Mus musculus Neurl1 E3 ubiquitin-protein ligase NEURL1 [Q923S6]

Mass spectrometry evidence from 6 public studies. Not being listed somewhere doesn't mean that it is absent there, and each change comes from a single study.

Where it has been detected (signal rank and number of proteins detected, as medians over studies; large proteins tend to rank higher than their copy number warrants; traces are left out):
- soleus muscle  rank 3200 of 4900 (2 studies, 3000 to 3300)
- dentate gyrus  rank 3300 of 4700 (1 study)
- brain  rank 6200 of 9700 (2 studies, 5900 to 6600)

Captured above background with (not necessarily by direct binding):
- biotinylated proteins captured from hippocampal CA1 pyramidal neurons of mice; PSD95 intrabody-TurboID vs control TurboID: 2.4-fold (n=4)